== Sorting nexin 9 (Snx9) in Rattus norvegicus ==

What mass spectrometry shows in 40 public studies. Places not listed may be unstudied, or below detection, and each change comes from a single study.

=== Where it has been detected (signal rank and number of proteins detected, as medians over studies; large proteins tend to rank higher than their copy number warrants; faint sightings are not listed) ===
glomerulus; no. 1000 of 6200 (1 study)
bone marrow mesenchymal stromal cells; no. 1500 of 7300 (1 study)
kidney tubules; no. 1500 of 5900 (1 study)
kidney; no. 1600 of 6200 (4 studies, 1300 to 2300)
neurointermediate lobe of pituitary; no. 1800 of 7400 (2 studies)
biotube graft; no. 960 of 1600 (1 study)
INS-1E cells; no. 2600 of 10000 (1 study)
NR8383 cells; no. 2100 of 6000 (1 study)
lung; no. 2400 of 7600 (2 studies, 2000 to 2800)
heart left ventricle; no. 1600 of 3300 (2 studies, 1600 to 1700)
heart; no. 2200 of 5500 (4 studies, 1700 to 2900)
submandibular gland; no. 2100 of 4700 (1 study)
left atrium; no. 2400 of 5600 (1 study)
right ventricle; no. 2300 of 5300 (1 study)
left ventricle; no. 2400 of 5400 (1 study)
right atrium; no. 2500 of 5700 (1 study)
liver; no. 2200 of 3900 (6 studies, 1300 to 2900)
trigeminal ganglion; no. 2600 of 4800 (1 study)
cardiomyocytes; no. 2900 of 5500 (1 study)
spinal cord; no. 3300 of 6700 (2 studies, 2800 to 3700)
prostate; no. 2500 of 3900 (1 study)
cultured neuronal cells; no. 3200 of 6300 (1 study)
INS-1 cells; no. 2900 of 5000 (1 study)
R28 cells; no. 2700 of 4200 (1 study)
medial prefrontal cortex; no. 3000 of 4500 (1 study)
primitive heart tube; no. 3900 of 7100 (1 study)
cerebellar white matter; no. 3400 of 4900 (1 study)
heart primordium; no. 4200 of 7200 (1 study)
frontal cortex; no. 4500 of 6700 (1 study)
hippocampus; no. 5200 of 8500 (2 studies, 5100 to 5200)

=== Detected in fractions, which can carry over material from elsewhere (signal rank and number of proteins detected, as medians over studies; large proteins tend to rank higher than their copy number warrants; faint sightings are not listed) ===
INS-1E cells, nucleus; no. 1600 of 9300 (1 study)
INS-1E cells, cytoplasm; no. 2000 of 6800 (1 study)
INS-1E cells, membranes; no. 2600 of 9300 (1 study)

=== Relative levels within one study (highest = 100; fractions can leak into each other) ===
kidney 100, lung 70, skeletal muscle 54, testis 31
fractions of INS-1E cells: nucleus 100, cytoplasm 59, whole 41, membranes 37

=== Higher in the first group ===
angiotumoroids of primary rat breast tumor cells co-cultured with adipose-derived microvascular fragments in low-attachment culture vs spheroids of primary rat breast tumor cells grown in low-attachment culture | angiotumoroid (tumor cells plus microvascular fragments) vs tumor cell spheroid | 1.6x (n=4)

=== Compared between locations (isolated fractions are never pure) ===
femoral bone tissue of rats | defect callus with scaffold vs contralateral bone, non-diabetic rats, 21 days | 1.5x higher (n=4)
Rattus norvegicus INS-1E cells | nucleus vs total lysate | 2.3x higher (n=3)
Rattus norvegicus | lung vs kidney | 1.5x lower (n=4)
Rattus norvegicus | testis vs kidney | 3.1x lower (n=4)